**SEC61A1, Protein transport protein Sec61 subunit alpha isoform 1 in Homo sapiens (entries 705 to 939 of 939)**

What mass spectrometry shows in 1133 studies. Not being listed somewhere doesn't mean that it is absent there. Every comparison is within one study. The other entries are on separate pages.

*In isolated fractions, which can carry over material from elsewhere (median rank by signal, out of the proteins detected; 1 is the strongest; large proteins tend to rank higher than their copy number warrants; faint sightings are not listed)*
- adipocytes, mitochondria; no. 200 of 2000 (1 study)
- L363 cells, cell surface; no. 240 of 3000 (1 study)
- 16HBE14o- cells, microvesicles; no. 290 of 3800 (1 study)
- U2OS cells, mitochondria-enriched membranes; no. 330 of 3900 (1 study)
- myoblasts, membranes; no. 300 of 3000 (1 study)
- ARH-77 cells, cell surface; no. 280 of 2500 (1 study)
- AMO-1 cells, cell surface; no. 310 of 2600 (3 studies, 210 to 400)
- Huh7 cells, polysomes; no. 210 of 1100 (1 study)
- metastatic melanoma tissue, extracellular vesicles; no. 510 of 6000 (1 study)
- HEK293 cells, mitochondria; no. 560 of 6900 (3 studies, 400 to 730)
- kidney organoids, cellular fraction; no. 430 of 4100 (1 study)
- P493-6 cells, membranes; no. 350 of 2700 (1 study)
- lung adenocarcinoma cell lines, membranes; no. 320 of 2200 (1 study)
- SH-SY5Y cells, plasma membrane; no. 460 of 4600 (1 study)
- vascular smooth muscle cells, extracellular vesicles; no. 430 of 3900 (1 study)
- MM.1S cells, cell surface; no. 370 of 2900 (1 study)
- T128 cells, cell surface; no. 360 of 2800 (1 study)
- EBV B lymphoblastoid cells, cell surface; no. 370 of 2700 (1 study)
- HCT116 cells, mitochondria; no. 370 of 2700 (1 study)
- K562 cells, mitochondria insoluble fraction; no. 380 of 2700 (1 study)
- IMR-5 cells, plasma membrane; no. 490 of 4500 (1 study)
- dermal fibroblasts, extracellular matrix; no. 280 of 1400 (1 study)
- engineered vascular tissue, ECM-enriched extract (guanidine); no. 660 of 7800 (1 study)
- HL-60 cells, nucleus; no. 330 of 1900 (1 study)
- engineered vascular tissue, soluble extract; no. 690 of 8100 (1 study)
- HEK293T cells, mitochondria; no. 410 of 2800 (2 studies, 250 to 580)
- fibroblasts, mitochondria; no. 400 of 2300 (1 study)
- MIA PaCa-2 cells, cell surface; no. 300 of 1300 (1 study)
- HEK293T cells, microsomes; no. 620 of 5600 (1 study)
- HCT116 cells, nucleus; no. 520 of 3500 (3 studies, 410 to 650)
- DOK cells, migrasomes; no. 420 of 2300 (1 study)
- ascites, extracellular vesicles; no. 490 of 2900 (1 study)
- IMR-90 cells, lysosomes; no. 330 of 1300 (1 study)
- RS4;11 cells, cell surface; no. 470 of 2600 (1 study)
- NCI-H358 cells in decellularized lung scaffold, extracellular matrix extract (Homo sapiens with Rattus norvegicus); no. 510 of 3000 (1 study)
- glomerulus, cellular fraction; no. 450 of 2300 (1 study)
- A549 cells, early endosomes (Homo sapiens with Influenza A virus); no. 810 of 7400 (1 study)
- PC-3 cells, membranes; no. 640 of 4600 (1 study)
- RPE-1 cells, cell-derived extracellular matrix; no. 340 of 1200 (1 study)
- virions (Human betaherpesvirus 5 with Homo sapiens); no. 460 of 2300 (2 studies, 220 to 710)
- HCT116 cells, membranes; no. 550 of 3100 (2 studies, 440 to 660)
- SH-SY5Y cells, cell surface; no. 480 of 2300 (1 study)
- 16HBE14o- cells, microvesicles (Homo sapiens with Mycobacteroides abscessus); no. 690 of 4500 (1 study)
- PANC-1 cells, cell surface; no. 400 of 1400 (1 study)
- NBL-S cells, plasma membrane; no. 740 of 4800 (1 study)
- kidney organoids, extracellular matrix; no. 640 of 3500 (1 study)
- neuroblastoma xenograft, plasma membrane; no. 710 of 4300 (1 study)
- U2OS cells, nucleus; no. 620 of 3100 (1 study)
- HEK293F cells, sucrose cushion pellet; no. 500 of 2000 (1 study)
- SK-N-AS cells, plasma membrane; no. 740 of 4400 (1 study)
- KOPN-8 cells, cell surface; no. 530 of 2100 (1 study)
- HEK293F cells, cytosol; no. 610 of 2900 (1 study)
- HepG2 cells, mitochondria; no. 470 of 1700 (1 study)
- SK-N-BE(2)-C cells, plasma membrane; no. 800 of 4900 (1 study)
- BEAS-2B cells, cytoplasm; no. 710 of 3800 (1 study)
- NCI-H358 tumoroids, extracellular matrix extract; no. 580 of 2500 (1 study)
- BV-173 cells, cell surface; no. 580 of 2500 (1 study)
- MDA-MB-231 cells, nucleus; no. 800 of 4600 (1 study)
- fibroblasts, organelles (Homo sapiens with Murine respirovirus); no. 960 of 6700 (1 study)
- fibroblasts, organelles; no. 970 of 6700 (1 study)
- LAPC-4 cells, extracellular vesicles; no. 910 of 5600 (1 study)
- NCCIT cells, membranes; no. 700 of 3400 (1 study)
- plasma cells, cell surface; no. 720 of 3500 (1 study)
- cerebral cortex, microvessels; no. 950 of 6100 (1 study)
- lung, soluble fraction; no. 590 of 2300 (1 study)
- kidney tubulointerstitium, cellular fraction; no. 550 of 2000 (1 study)
- IMR-90 cells, soluble fraction; no. 1000 of 7100 (1 study)
- skin, amyloid fibril extract; no. 540 of 1900 (1 study)
- HEK293T cells, FUS droplets; no. 610 of 2400 (1 study)
- HEK293 cells, nucleoplasm; no. 800 of 4000 (1 study)
- HEK293 cells, polysome fractions 9-10; no. 680 of 2900 (1 study)
- TOM-1 cells, cell surface; no. 620 of 2300 (1 study)
- pancreatic cancer cell lines, nucleus; no. 690 of 2800 (1 study)
- BEAS-2B cells, nucleus; no. 780 of 3600 (1 study)
- retinal pigment epithelium, mitochondria-enriched fraction; no. 840 of 4100 (1 study)
- REH cells, cell surface; no. 630 of 2300 (1 study)
- N/TERT keratinocytes, cell surface; no. 710 of 2800 (1 study)
- HEK293 cells, exported nanoparticle-condensate complexes; no. 690 of 2500 (1 study)
- BEL-1 cells, cell surface; no. 660 of 2300 (1 study)
- HIPEC cells, extracellular vesicles (Homo sapiens with Human betaherpesvirus 5); no. 660 of 2300 (1 study)
- KBM-7 cells, chromatin; no. 790 of 3200 (1 study)
- A549 cells, late endosomes (Homo sapiens with Influenza A virus); no. 1200 of 7200 (1 study)
- U2OS cells, microtubule-enriched residue; no. 770 of 2800 (1 study)
- PC-3 cells, extracellular vesicles; no. 880 of 3600 (1 study)
- fetal cortex cerebroids, insoluble extracellular matrix fraction; no. 750 of 2500 (1 study)
- fibroblasts, nucleus (Homo sapiens with Murine respirovirus); no. 1200 of 6600 (1 study)
- brain microvascular endothelial cells, extracellular vesicles; no. 820 of 2900 (1 study)
- K562 cells, lysosomes; no. 970 of 3700 (1 study)
- fibroblasts, nucleus; no. 1300 of 6600 (1 study)
- iPSC-derived cardiac fibroblast matrix, decellularized extracellular matrix; no. 1200 of 5700 (1 study)
- HEK293F cells, cytoplasm; no. 1200 of 5700 (1 study)
- HEK293 cells, soluble fraction; no. 1100 of 4300 (1 study)
- foreskin fibroblasts, nucleus; no. 1100 of 4500 (1 study)
- BLaER1 cells, chromatin; no. 1200 of 4800 (1 study)
- RPE1 cells, chromatin; no. 1300 of 4600 (1 study)
- rhabdomyosarcoma cells, membranes; no. 1300 of 4500 (1 study)
- HEK293F cells, nucleus; no. 1400 of 5100 (1 study)
- K562 cells, NP-40-soluble fraction; no. 1600 of 5400 (1 study)

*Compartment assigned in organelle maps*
- endoplasmic reticulum; U2OS cells, MRC-5 cells, HFFF2 cells, fibroblasts, liver, HEK293 cells, SGBS adipocytes, THP-1 cells, iNeurons, CFBE41o- cells, A549 cells

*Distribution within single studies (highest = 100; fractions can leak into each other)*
- thyroid cancer cells 100, central nervous system cancer cell lines 70, upper aerodigestive tract cancer cell lines 65, soft tissue cancer cell lines 64, down to haematopoietic and lymphoid cancer cell lines 32
- hepatocytes 100, hepatic stellate cells 57, liver sinusoidal endothelial cells 40, Kupffer cells 35
- foreskin fibroblasts 100, induced pluripotent stem cells 43, embryoid bodies 37
- RKO cells 100, induced pluripotent stem cells 88, HT-29 cells 44
- foreskin fibroblasts 100, embryonic stem cells 58, embryoid bodies 49
- EBV B lymphoblastoid cells cell surface 100, RS4;11 cells cell surface 78, TOM-1 cells cell surface 52, KOPN-8 cells cell surface 52, down to SEM cells cell surface 27
- HL-60 cells 100, Kasumi-1 cells 85, KG-1 cells 81, Mono-Mac-6 cells 79, down to RS4;11 cells 34
- KYSE-270 cells 100, SU.86.86 cells 95, TT cells 47, COR-L24 cells 25
- adipocytes 100, stromal vascular fraction 66, white adipose tissue 46
- HuH-6 cells 100, PLC/PRF/5 cells 87, HepG2 cells 77, Huh7 cells 74, down to HLE cells 30
- Huh-6 cells 100, PLC/PRF/5 cells 86, HepG2 cells 77, Huh7 cells 74, down to HLE cells 30
- astrocytes 100, GIN28 cells 96, GIN31 cells 57, GIN8 cells 49
- MCF10A cells 100, BT-549 cells 66, MDA-MB-231 cells 39
- fractions of HEK293T cells: REEP5-positive ER membrane vesicles 100, microsomes 8, whole 4
- fractions of HEK293T cells: SEC61b-positive ER membrane vesicles 100, microsomes 7, whole 3
- fractions of MDA-MB-231 cells: motile vesicles 100, large extracellular vesicles 57, blebbisomes 43, small extracellular vesicles 2

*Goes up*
- PeS-9 (4 µM, 4 h) vs DMSO vehicle, in human 22Rv1 prostate cancer cells: 1.6-fold (n=3)
- PeS-9 (4 µM, 48 h) vs DMSO vehicle, in human 22Rv1 prostate cancer cells: 1.9-fold (n=3)
- 22Rv1 prostate cancer cells vs benign RWPE-1 cells, both in MEM, in human 22Rv1 prostate cancer cells vs human RWPE-1 benign prostate epithelial cells: 1.9-fold (n=3)
- interferon alpha (500 U/mL, 16 h) vs untreated, in eGFP-expressing cells, in human A549 cells with doxycycline-induced expression of a V5-tagged protein: 2-fold (n=3)
- doxycycline-induced EWSR1-FLI1 knockdown vs untreated, in human A673 Ewing sarcoma cells with doxycycline-inducible EWSR1-FLI1 shRNA: 1.5-fold (n=3)
- Crohn's disease affected area vs control, in ascending colon biopsies from pediatric patients: 1.6-fold (n=32)
- ulcerative colitis affected area vs control, in ascending colon biopsies from pediatric patients: 2-fold (n=30)
- osteogenic induction for 14 days vs growth medium (day 0), mock control cells, in human ASC/TERT1 adipose-derived mesenchymal stem cells carrying an empty vector: 5.1-fold (n=3)
- EBV infection (14 days) vs uninfected, in primary B cells isolated from human peripheral blood and cultured: 1.3-fold (n=3)
- EBV infection (28 days) vs uninfected, in primary B cells isolated from human peripheral blood and cultured: 1.6-fold (n=3)
- chronic granulomatous disease vs healthy, in purified blood neutrophil granulocytes from humans: 1.6-fold (n=5)
- adipogenic differentiation (14 days) vs undifferentiated, in human bone marrow-derived mesenchymal stromal cells expanded in culture: 1.7-fold (n=5)
- development group (neonates and infants) vs children and adults, in brain microvessels isolated from post-mortem human cortex: 1.7-fold (n=10)
- 96 h after BCR stimulation vs before stimulation, in primary chronic lymphocytic leukemia B cells from peripheral blood of patients, cultured ex vivo: 1.6-fold (n=6)
- colorectal adenocarcinoma vs matched benign colonic mucosa, in colorectal adenocarcinoma tissue of colorectal cancer patients vs colonic mucosa of colorectal cancer patients: 2.1-fold (n=15)
- YRDC knockdown vs control knockdown, both in high threonine medium, in human GSC456 glioblastoma stem cells: 1.4-fold (n=4)
- chloroquine vs untreated, in human Hap1 cells: 1.3-fold (n=2)
- MG132 vs DMSO in cysteine-free medium, in human HEK293T cells: 3.3-fold (n=4)
- MLN4924 vs DMSO in cysteine-free medium, in human HEK293T cells: 2.4-fold (n=4)
- 14 days on 2D polystyrene vs day 0, in CD34-positive hematopoietic stem cells from mobilized peripheral blood of healthy donors, expanded in vitro: 1.7-fold (n=4)
- day 12 of HC3X differentiation vs day 0 undifferentiated, in human induced pluripotent stem cells undergoing hepatogenic differentiation: 1.7-fold (n=4)
- MVA infection with cytosine arabinoside (18 h) vs mock-infected, in human HFFF-TERT telomerase-immortalised foreskin fibroblasts: 1.3-fold (n=2)
- dengue virus 2 infection vs mock, in empty-vector control cells, in human Huh7.5 hepatoma cells transduced with lentivirus: 1.7-fold (n=5)
- day 1 vs day 0 of neuronal differentiation, in H9 human embryonic stem cells differentiating into induced neurons by NGN2 induction: 1.5-fold (n=2)
- day 2 vs day 0 of neuronal differentiation, in H9 human embryonic stem cells differentiating into induced neurons by NGN2 induction: 1.7-fold (n=2)
- day 4 vs day 0 of neuronal differentiation, in H9 human embryonic stem cells differentiating into induced neurons by NGN2 induction: 1.5-fold (n=2)
- day 6 vs day 0 of neuronal differentiation, in H9 human embryonic stem cells differentiating into induced neurons by NGN2 induction: 1.4-fold (n=2); this study has 2 more such comparisons
- iPSC-derived endothelial cells (day 21) vs undifferentiated iPSCs, in human iPSC-derived endothelial cells vs human induced pluripotent stem cells: 2.3-fold (n=3)
- day 5 vs day 3 of doxycycline-induced NGN3 differentiation, in human NGN3-inducible iPSC-derived neurons (NGN3m line) differentiated in culture: 1.6-fold (n=3)
- day 4 of differentiation vs day 0 iPSCs, in human Ff-I01 iPSCs differentiated into hepatocyte-like cells in 2D culture: 3.6-fold (n=2)
- day 7 of differentiation vs day 0 iPSCs, in human Ff-I01 iPSCs differentiated into hepatocyte-like cells in 2D culture: 3.2-fold (n=3)
- day 9 of differentiation vs day 0 iPSCs, in human Ff-I01 iPSCs differentiated into hepatocyte-like cells in 2D culture: 3.4-fold (n=3)
- day 11 of differentiation vs day 0 iPSCs, in human Ff-I01 iPSCs differentiated into hepatocyte-like cells in 2D culture: 4.2-fold (n=3); this study has 3 more such comparisons
- hepatocellular carcinoma vs intrahepatic cholangiocarcinoma on normal liver, in fresh-frozen tumour tissue from patients with liver or bile duct cancers: 1.6-fold (n=6)
- MALAT1 knockdown vs negative control, in human LM3 hepatocellular carcinoma cells: 1.6-fold (n=3)
- compound T (48 h) vs DMSO, in human LNCaP cells: 1.8-fold (n=3)
- lung adenocarcinoma vs matched adjacent normal lung, in surgically resected lung tissue from lung adenocarcinoma patients: 2.1-fold (n=22)
- TGF-β1 (10 days) vs untreated, in human MCF10A cells: 1.6-fold (n=2)
- long-term estrogen-deprived (LTED) vs parental, both serum-starved and unstimulated, in human MCF7 breast cancer cells: 1.7-fold (n=3)
- long-term estrogen-deprived (LTED) cells in their own estrogen-free medium vs parental cells in normal medium, in human MCF7 breast cancer cells: 1.6-fold (n=3)
- long-term estrogen deprivation vs parental regular medium, in human MCF7 breast cancer cells: 1.8-fold (n=3)
- JPH203 vs untreated, in human MIA PaCa-2 pancreatic cancer cells: 1.4-fold (n=3)
- doxycycline-induced CDS2 knockout vs DMSO vehicle, in human OMM2.5 uveal melanoma cells expressing Cas9 with a doxycycline-inducible CDS2 sgRNA: 1.6-fold (n=3)
- JWJ-01-306 (5 days) vs DMSO, in human pancreatic ductal adenocarcinoma cells: 1.7-fold (n=3)
- day 59 duct-like organoids vs day 13 pancreatic progenitors, in pancreatic cells differentiated in vitro from human embryonic stem cell line HUES8: 1.5-fold (n=3)
- PC3 prostate cancer cells vs benign RWPE-1 cells, both in MEM, in human PC3 prostate cancer cells vs human RWPE-1 benign prostate epithelial cells: 1.6-fold (n=3)
- cisplatin-induced drug-resistant cells vs parental, in single human PC3 prostate cancer cells: 1.5-fold (n=72)
- day 18 vs day 0 of neuronal induction, 3D culture, in human ReNcell neural stem cells differentiated into neurons: 1.5-fold (n=2)
- 10 µM TBBPA vs DMSO (8 days), in in vitro differentiated human SGBS adipocytes: 3.1-fold (n=4)
- 10 µM TCBPA vs DMSO (8 days), in in vitro differentiated human SGBS adipocytes: 1.8-fold (n=4)
- FT671 vs DMSO, undifferentiated, in human SH-SY5Y neuroblastoma cells: 1.6-fold (n=3)
- retinoic acid in 10% FBS for 6 days vs undifferentiated, in human SH-SY5Y neuroblastoma cells: 3.5-fold (n=3)
- retinoic acid then retinoic acid plus TPA in 10% FBS for 6 days vs undifferentiated, in human SH-SY5Y neuroblastoma cells: 2.9-fold (n=3)
- differentiation for 10 days vs undifferentiated, wild type, in human SH-SY5Y neuroblastoma cells: 1.5-fold (n=3)
- semantic dementia vs non-demented controls, in laser-microdissected grey matter of temporal cortex from human post-mortem brain: 1.8-fold (n=22)
- TNF plus cycloheximide (4 h) vs before treatment, in culture supernatant of human THP-1 cells: quantified only in 4 h (n=4)
- TNF plus cycloheximide (24 h) vs before treatment, in culture supernatant of human THP-1 cells: quantified only in 24 h (n=4)
- PMA-differentiated M0 macrophages vs undifferentiated THP-1 monocytes, in PMA-differentiated human THP-1 macrophages vs human THP-1 cells: 2.2-fold (n=3)
- lytic reactivation vs latent, both UV-crosslinked, in XRNAX interphase extracts from KSHV-infected human TREx-BCBL1-RTA cells: 5.1-fold (n=2)
- DON vs untreated, in human U937 promonocytic cells: 1.4-fold (n=3)
- DON plus prostratin vs untreated, in human U937 promonocytic cells: 1.5-fold (n=3)
- etoposide-resistant WERI-ETOR vs parental WERI-RB1, in human WERI-RB1 retinoblastoma cells: 1.5-fold (n=5)

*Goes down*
- SARS-CoV-2 infection vs mock, in primary human brain astrocytes cultured from healthy cortical tissue: 1.5-fold (n=3)
- HIV-1 and SARS-CoV-2 co-infection vs mock, in primary human brain astrocytes cultured from healthy cortical tissue: 1.6-fold (n=3)
- 24 h after induction vs uninduced, both DMSO vehicle, in chromatin fraction of human BLaER1 cells: 1.6-fold (n=3)
- SARS-CoV-2 infection (24 h) vs mock, in human Calu-3 cells: 1.4-fold (n=3)
- hESC-macrophage engraftment vs no macrophages, day 3, in engineered cardiac microtissues from human embryonic stem cell-derived cardiomyocytes and fibroblasts: 1.6-fold (n=7)
- Torin vs DMSO, in cultured human cells (FamC set): 1.3-fold (n=4)
- 30 days of differentiation vs undifferentiated stem cells, in human neocortex-derived neuroepithelial stem cell cultures: 2.1-fold (n=3)
- 90 days of differentiation vs undifferentiated stem cells, in human neocortex-derived neuroepithelial stem cell cultures: 1.9-fold (n=3)
- neoplastic parenchyma vs histologically healthy acinar parenchyma, in microdissected parenchymal regions of pancreas from pancreatic ductal adenocarcinoma patients: 18-fold (n=9)
- LYSET knockout vs wild type, in lysosomes purified from human HEK293T cells: 4.7-fold (n=3)
- IQGAP1 knockout vs parental, in human HFE145 gastric epithelial cells: 1.7-fold (n=4)
- 25 µM mitragynine (24 h) vs DMSO vehicle, in human HT-29 colorectal adenocarcinoma cells: 2.6-fold (n=5)
- 50 µM mitragynine (24 h) vs DMSO vehicle, in human HT-29 colorectal adenocarcinoma cells: 1.6-fold (n=5)
- poliovirus (4 h) vs mock, in polysomes isolated from human Huh7 cells: 3.6-fold (n=3)
- day 40 neurons vs undifferentiated iPSCs, in human iPSC-derived NGN2-induced glial-free excitatory neurons (igNeurons) differentiated from iPSCs: 3-fold (n=3)
- iPSC 201B7 vs parental dermal fibroblasts, in human induced pluripotent stem cells 201B7 vs human dermal fibroblasts HDF1388 in culture: 3-fold (n=3)
- day 60 vs day 5 of maturation, wild type, in human iPSC-derived cardiomyocytes: 3.4-fold (n=3)
- RNF19B activation vs non-targeting control, both after CTL019 CAR-T cells, in human JeKo-1 mantle cell lymphoma cells with CRISPR activation: 1.9-fold (n=3)
- differentiation day 2 (48 h) vs proliferating myoblasts (day -1), in immortalized human KM155C25 skeletal muscle satellite cells: 1.5-fold (n=3)
- differentiation day 3 (72 h) vs proliferating myoblasts (day -1), in immortalized human KM155C25 skeletal muscle satellite cells: 1.5-fold (n=3)
- differentiation day 4 (96 h) vs proliferating myoblasts (day -1), in immortalized human KM155C25 skeletal muscle satellite cells: 1.5-fold (n=3)
- MDA-MB-231 triple-negative breast cancer cells vs non-tumorigenic MCF-10A cells, in human MDA-MB-231 breast cancer cells vs human MCF-10A breast epithelial cells: 2.4-fold (n=9)
- formalin-fixed paraffin-embedded vs fresh frozen preservation, in WHO grade I meningioma tumour tissue from patients: 1.9-fold (n=8)
- JPH203 plus MK-2206 vs JPH203 alone, in human MIA PaCa-2 pancreatic cancer cells: 1.3-fold (n=3)
- day 21 neural stem cells vs day 0 iPSCs, in 3D neural stem cell spheroids derived from human SBAD2 iPSCs by neural induction vs human SBAD2 induced pluripotent stem cells: 1.5-fold (n=5)
- acinar cell carcinoma vs normal, in formalin-fixed paraffin-embedded pancreas tissue from people: 2.9-fold (n=9)
- pancreatoblastoma vs normal, in formalin-fixed paraffin-embedded pancreas tissue from people: 3.2-fold (n=9)
- pancreatic ductal adenocarcinoma vs normal, in formalin-fixed paraffin-embedded pancreas tissue from people: 5.6-fold (n=9)
- formic acid vs water resuspension of the pellet, in proteinase K-resistant amyloid-enriched pellet from human RT4 bladder cancer cells: 2.8-fold (n=3)
- periprosthetic joint infection vs non-infectious arthroplasty failure, in sonicate fluid from arthroplasty components removed at revision surgery from people: 2.5-fold (n=24)

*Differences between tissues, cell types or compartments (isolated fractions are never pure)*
- density fraction 7 (mitochondria-enriched EVs) vs fraction 4 (endo-lysosomal-enriched EVs), in extracellular vesicles isolated by density gradient from postmortem brain tissue of individuals with Alzheimer's disease: 2.4-fold higher (n=8)
- membrane/organelle fraction vs cytosol, resting cells, in Homo sapiens CD4+ T cells: 6.4-fold higher (n=3)
- isolated cerebral vessels vs bulk cortical tissue, in cortical brain tissue of healthy adult humans: 16-fold higher (n=4)
- FOXJ1-positive vs FOXJ1-negative epithelium, in laser-microdissected epithelial cells from human fallopian tube lesions and high-grade serous carcinoma: 1.6-fold lower (n=25)
- fibroblasts vs embryonic stem cells, in Homo sapiens: 2.3-fold higher (n=3)
- fibroblasts vs iPSCs, in Homo sapiens: 2.3-fold higher (n=3)
- foreskin fibroblasts vs H9 embryonic stem cells, in Homo sapiens: 1.7-fold higher (n=3)
- foreskin fibroblasts vs HS980 embryonic stem cells, in Homo sapiens: 1.7-fold higher (n=3)
- nuclear vs cytoplasmic fraction, mock-infected, in Homo sapiens foreskin fibroblasts: 3.1-fold lower (n=3)
- plasma membrane vs crude membrane in HBMEC/ciB cells, in Homo sapiens HBMEC/ciB cells: 1.6-fold lower (n=3)
- microsomes vs cell lysate, in human HEK293T cells expressing cleavable epitope-tagged REEP5: 2-fold higher (n=3)
- microsomes vs cell lysate, in human HEK293T cells expressing cleavable epitope-tagged SEC61b: 2.2-fold higher (n=3)
- HepG2 cells vs PH5CH hepatocytes, in Homo sapiens: 1.7-fold higher (n=3)
- HT-29 cells vs iPSCs, in Homo sapiens: 1.9-fold lower (n=3)
- liver sinusoidal endothelial cells vs hepatocytes, in Homo sapiens: 2.4-fold lower (n=3)
- low-density vs normal-density neutrophils, both from G-CSF-treated donors, in Homo sapiens: 2.5-fold higher (n=6)
- MCF-7 vs HEK293 cells, in Homo sapiens: 1.9-fold higher (n=3)
- MoVes vs small EVs, in extracellular vesicles from human MDA-MB-231 breast cancer cells: 54-fold higher (n=3)
- nucleus vs cytosol, in human neural stem cells: 1.6-fold higher (n=4)
- islets vs exocrine tissue, non-pregnant, in Homo sapiens: 3-fold lower (n=6)
- PC3 vs 22RV1 cells, both vehicle controls in full medium, in Homo sapiens: 2-fold higher (n=2)
- skull vs pelvis, in Homo sapiens: 1.9-fold lower (n=15)
- fibroblast-like synoviocytes vs mesenchymal stromal cells, in Homo sapiens: 1.9-fold lower (n=5)

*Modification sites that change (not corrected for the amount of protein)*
- K395 ubiquitination (GlyGly-Lys) (P61619): SARS-CoV-2 infection (24 h) vs mock, in human A549-ACE2 cells: 12-fold higher (n=4)
- K395 ubiquitination (diGly remnant on lysine) (P61619): CCNF knockout vs wild type, in human SH-SY5Y cells: 1.9-fold higher (n=4)
- S408 phosphorylation (P61619): 10% serum (10 min) vs untreated, in human MIA PaCa-2 cells: 28-fold lower (n=4)
- S408 phosphorylation (P61619): 2 µM rosiglitazone vs solvent control, in differentiated human SGBS adipocytes at day 12: quantified only in solvent (n=4)
- S408 phosphorylation (P61619): differentiated adipocytes (solvent) vs preadipocytes, in differentiated human SGBS adipocytes at day 12 vs human SGBS preadipocytes: quantified only in solvent (n=4)